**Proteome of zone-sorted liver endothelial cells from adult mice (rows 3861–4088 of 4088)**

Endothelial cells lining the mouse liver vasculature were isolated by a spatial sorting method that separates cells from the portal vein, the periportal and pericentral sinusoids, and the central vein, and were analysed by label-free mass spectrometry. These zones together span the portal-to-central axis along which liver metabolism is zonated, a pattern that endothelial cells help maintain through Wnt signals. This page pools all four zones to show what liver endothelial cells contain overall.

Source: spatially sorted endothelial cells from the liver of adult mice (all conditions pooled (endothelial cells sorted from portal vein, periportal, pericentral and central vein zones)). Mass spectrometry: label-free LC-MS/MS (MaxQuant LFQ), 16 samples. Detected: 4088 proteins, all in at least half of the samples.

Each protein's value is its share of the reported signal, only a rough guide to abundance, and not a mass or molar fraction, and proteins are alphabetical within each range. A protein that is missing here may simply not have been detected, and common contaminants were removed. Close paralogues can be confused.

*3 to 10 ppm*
Symbol	Protein
2200002D01Rik	RIKEN cDNA 2200002D01 gene
Aamp	Angio-associated migratory cell protein
Abcd4	Lysosomal cobalamin transporter ABCD4
Abhd5	1-acylglycerol-3-phosphate O-acyltransferase ABHD5
Abr	Active breakpoint cluster region-related protein
Acad10	Acyl-CoA dehydrogenase family member 10
Afg3l1	Mitochondrial inner membrane m-AAA protease component AFG3L1
Agpat1	1-acyl-sn-glycerol-3-phosphate acyltransferase alpha
Ahr	Aryl hydrocarbon receptor
Angel2	Protein angel homolog 2
Ankrd46	Ankyrin repeat domain-containing protein 46
Ap1s1	AP-1 complex subunit sigma-1A
Apoh	Beta-2-glycoprotein 1
Apoo	MICOS complex subunit Mic26
Arl2	ADP-ribosylation factor-like protein 2
Armcx1	Armadillo repeat-containing X-linked protein 1
Atp5mj	ATP synthase F(0) complex subunit j, mitochondrial
Atp6ap1	V-type proton ATPase subunit S1
B3gnt3	N-acetyllactosaminide beta-1,3-N-acetylglucosaminyltransferase 3
Babam1	BRISC and BRCA1-A complex member 1
Bag1	BAG family molecular chaperone regulator 1
Bcas2	Pre-mRNA-splicing factor SPF27
Bloc1s3	Biogenesis of lysosome-related organelles complex 1 subunit 3
Bmal1	Basic helix-loop-helix ARNT-like protein 1
Btf3l4	Transcription factor BTF3 homolog 4
Bud31	Protein BUD31 homolog
C1qbp	Complement component 1 Q subcomponent-binding protein, mitochondrial
Capg	Macrophage-capping protein
Ccdc127	Coiled-coil domain-containing protein 127
Ccdc6	Coiled-coil domain-containing protein 6
Ccnyl1	Cyclin-Y-like protein 1
Cdk12	Cyclin-dependent kinase 12
Cdk9	Cyclin-dependent kinase 9
Ces2a	Pyrethroid hydrolase Ces2a
Ces3b	Carboxylesterase 3B
Chmp2b	Charged multivesicular body protein 2b
Chp2	Calcineurin B homologous protein 2
Cib1	Calcium and integrin-binding protein 1
Clcn7	H(+)/Cl(-) exchange transporter 7
Coch	Cochlin
Crbn	Protein cereblon
Cstf2t	Cleavage stimulation factor subunit 2 tau variant
Cuta	Protein CutA
Cyp2d9	Cytochrome P450 2D9
Cyp39a1	24-hydroxycholesterol 7-alpha-hydroxylase
Dcp1a	mRNA-decapping enzyme 1A
Ddx20	Probable ATP-dependent RNA helicase DDX20
Dgat1	Diacylglycerol O-acyltransferase 1
Dimt1	Dimethyladenosine transferase
Dnaja4	DnaJ homolog subfamily A member 4
Dnajc2	DnaJ homolog subfamily C member 2
Dpp9	Dipeptidyl peptidase 9
Dr1	Protein Dr1
Ear2	Eosinophil cationic protein 2
Ebna1bp2	Probable rRNA-processing protein EBP2
Ehmt2	Histone-lysine N-methyltransferase EHMT2
Eif4e3	Eukaryotic translation initiation factor 4E type 3
Elf2	ETS-related transcription factor Elf-2
Ercc4	DNA repair endonuclease XPF
Fads1	Acyl-CoA (8-3)-desaturase
Fah	Fumarylacetoacetase
Fam162a	Protein FAM162A
Fam20b	Glycosaminoglycan xylosylkinase
Get4	Golgi to ER traffic protein 4 homolog
Gimap6	GTPase IMAP family member 6
Gnmt	Glycine N-methyltransferase
Gorasp1	Golgi reassembly-stacking protein 1
Gpn1	GPN-loop GTPase 1
Gpr180	Integral membrane protein GPR180
Gtf2e2	General transcription factor IIE subunit 2
Gtf3c5	General transcription factor 3C polypeptide 5
Hdac3	Histone deacetylase 3
Hdhd5	Haloacid dehalogenase-like hydrolase domain-containing 5
Heatr3	HEAT repeat-containing protein 3
Helz2	3'-5' exoribonuclease HELZ2
Hykk	Hydroxylysine kinase
Igf1r	Insulin-like growth factor 1 receptor
Igf2bp2	Insulin-like growth factor 2 mRNA-binding protein 2
Il3ra	Interleukin-3 receptor subunit alpha
Impact	Protein IMPACT
Ints6	Integrator complex subunit 6
Irgq	Immunity-related GTPase family Q protein
Kcnk6	Potassium channel subfamily K member 6
Kdm1b	Lysine-specific histone demethylase 1B
Kif3a	Kinesin-like protein KIF3A
Kifap3	Kinesin-associated protein 3
Lactb	Serine beta-lactamase-like protein LACTB, mitochondrial
Leng8	Leukocyte receptor cluster member 8 homolog
Lix1l	LIX1-like protein
Lpcat3	Lysophospholipid acyltransferase 5
Lpin1	Phosphatidate phosphatase LPIN1
Lrp1	Prolow-density lipoprotein receptor-related protein 1
Lsm12	Protein LSM12
Magt1	Dolichyl-diphosphooligosaccharide--protein glycosyltransferase subunit MAGT1
Mapk11	Mitogen-activated protein kinase 11
Mcts1/Mcts2	Malignant T-cell-amplified sequence 1
Meis1/Meis2	Homeobox protein Meis1
Mettl16	RNA N(6)-adenosine-methyltransferase METTL16
Mfsd5	Molybdate-anion transporter
Mical2	[F-actin]-monooxygenase MICAL2
Minpp1	Multiple inositol polyphosphate phosphatase 1
Mlxip	MLX-interacting protein
Mospd1	Motile sperm domain-containing protein 1
Mroh1	Maestro heat-like repeat-containing protein family member 1
Mtfr1l	Mitochondrial fission regulator 1-like
Mtmr14	Phosphatidylinositol-3,5-bisphosphate 3-phosphatase MTMR14
Mtnd1	NADH-ubiquinone oxidoreductase chain 1
Mup20	Major urinary protein 20
Myo1e	Unconventional myosin-Ie
Neu1	Sialidase-1
Nfatc2ip	NFATC2-interacting protein
Nfs1	Cysteine desulfurase
Notch4	Neurogenic locus notch homolog protein 4
Nsdhl	Sterol-4-alpha-carboxylate 3-dehydrogenase, decarboxylating
Nudt3	Diphosphoinositol polyphosphate phosphohydrolase 1
Nup210	Nuclear pore membrane glycoprotein 210
Nvl	Nuclear valosin-containing protein-like
Pan2	PAN2-PAN3 deadenylation complex catalytic subunit Pan2
Paox	Peroxisomal N(1)-acetyl-spermine/spermidine oxidase
Pbdc1	Protein PBDC1
Pdcl3	Phosducin-like protein 3
Pdp1	[Pyruvate dehydrogenase [acetyl-transferring]]-phosphatase 1, mitochondrial
Pgs1	CDP-diacylglycerol--glycerol-3-phosphate 3-phosphatidyltransferase, mitochondrial
Pigg	Phosphatidylinositol glycan anchor biosynthesis, class G
Plxdc1	Plexin domain-containing protein 1
Poldip2	Polymerase delta-interacting protein 2
Ppfia2	Liprin-alpha-2
Ppp6r2	Serine/threonine-protein phosphatase 6 regulatory subunit 2
Pqbp1	Polyglutamine-binding protein 1
Prpf38b	Pre-mRNA-splicing factor 38B
Prps1l1	ribose-phosphate diphosphokinase
Prps2	Ribose-phosphate pyrophosphokinase 2
Ptma	Prothymosin alpha
Ptpre	Receptor-type tyrosine-protein phosphatase epsilon
Pum1	Pumilio homolog 1
Rab31	Ras-related protein Rab-31
Rab4a	Ras-related protein Rab-4A
Ranbp10	Ran-binding protein 10
Rasgrp3	RAS, guanyl releasing protein 3
Rbmx	RNA-binding motif protein, X chromosome
Rbp1	Retinol-binding protein 1
Rel	Proto-oncogene c-Rel
Rfc5	Replication factor C subunit 5
Rhob	Rho-related GTP-binding protein RhoB
Rmnd5a	E3 ubiquitin-protein ligase RMND5A
Rngtt	mRNA-capping enzyme
Rnps1	RNA-binding protein with serine-rich domain 1
Rp2	Protein XRP2
Rpl36	Large ribosomal subunit protein eL36
Rtf2	Replication termination factor 2
Rufy2	RUN and FYVE domain-containing protein 2
Sdhc	Succinate dehydrogenase cytochrome b560 subunit, mitochondrial
Sema4b	Semaphorin-4B
Serpina3n	Serine protease inhibitor A3N
Sh3d19	SH3 domain-containing protein 19
Sil1	Nucleotide exchange factor SIL1
Sirt1	NAD-dependent protein deacetylase sirtuin-1
Slc16a2	Monocarboxylate transporter 8
Slc23a2	Solute carrier family 23 member 2
Slc26a11	Sodium-independent sulfate anion transporter
Slc2a2	Solute carrier family 2, facilitated glucose transporter member 2
Slc30a5	Proton-coupled zinc antiporter SLC30A5
Slc35a4	
Slc35b2	Adenosine 3'-phospho 5'-phosphosulfate transporter 1
Slc35e1	Solute carrier family 35 member E1
Slc38a9	Neutral amino acid transporter 9
Smc2	Structural maintenance of chromosomes protein 2
Snx30	Sorting nexin-30
Spats2l	SPATS2-like protein
Specc1l	Cytospin-A
Spns2	Sphingosine-1-phosphate transporter SPNS2
St6galnac3	Alpha-N-acetylgalactosaminide alpha-2,6-sialyltransferase 3
Sumf1	Formylglycine-generating enzyme
Surf1	Surfeit locus protein 1
Tax1bp1	Tax1-binding protein 1 homolog
Tcp11l2	T-complex protein 11-like protein 2
Terf2	Telomeric repeat-binding factor 2
Them6	Protein THEM6
Tmbim6	Bax inhibitor 1
Tmem14c	Transmembrane protein 14C
Tmem168	Transmembrane protein 168
Tmem9b	Transmembrane protein 9B
Top3b	DNA topoisomerase 3-beta-1
Tor1a	Torsin-1A
Trim24	Transcription intermediary factor 1-alpha
Usp46/Usp12	Ubiquitin carboxyl-terminal hydrolase 46
Vamp4	Vesicle-associated membrane protein 4
Vkorc1l1	Vitamin K epoxide reductase complex subunit 1-like protein 1
Wdr43	WD repeat-containing protein 43
Wwc2	Protein WWC2
Yipf5	Protein YIPF5
Zfp384	Zinc finger protein 384
Zfpm1	Zinc finger protein ZFPM1
Znf592	Zinc finger protein 592
Zranb2	Zinc finger Ran-binding domain-containing protein 2

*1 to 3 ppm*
Gene name	Description
Arsk	Arylsulfatase K
Cd59a	CD59A glycoprotein
Cetn2/Cetn1	Centrin-2
Cnot7	CCR4-NOT transcription complex subunit 7
Defa20	Alpha-defensin 20
Fau	Ubiquitin-like FUBI-ribosomal protein eS30 fusion protein
Gabarap/Gabarapl1	Gamma-aminobutyric acid receptor-associated protein
Ggta1	N-acetyllactosaminide alpha-1,3-galactosyltransferase
Gmeb1	Glucocorticoid modulatory element-binding protein 1
Gpat4	Glycerol-3-phosphate acyltransferase 4
Hsd11b1	11-beta-hydroxysteroid dehydrogenase 1
Ighv5-17	Ig heavy chain V region MOPC 21
Mapk8	Mitogen-activated protein kinase 8
Mtmr10	Myotubularin-related protein 10
Nufip2	FMR1-interacting protein NUFIP2
Otud6b	Deubiquitinase OTUD6B
Otulin	Ubiquitin thioesterase otulin
P2ry1	P2Y purinoceptor 1
Pacc1	Proton-activated chloride channel
Ppp1r37	Protein phosphatase 1 regulatory subunit 37
Ptgr1	Prostaglandin reductase 1
Rab3a	Ras-related protein Rab-3A
Rfc3	Replication factor C subunit 3
Rida	2-iminobutanoate/2-iminopropanoate deaminase
Rxrb	Retinoic acid receptor RXR-beta
Scaf11	SR-related CTD-associated factor 11
Scyl3	Protein-associating with the carboxyl-terminal domain of ezrin
Selenbp2	Selenium-binding protein 2
Smc5	Structural maintenance of chromosomes protein 5
Thumpd3	tRNA (guanine(6)-N(2))-methyltransferase THUMP3
Tp53rkb	EKC/KEOPS complex subunit Tp53rkb
Uck1	Uridine-cytidine kinase 1
Wdr41	WD repeat-containing protein 41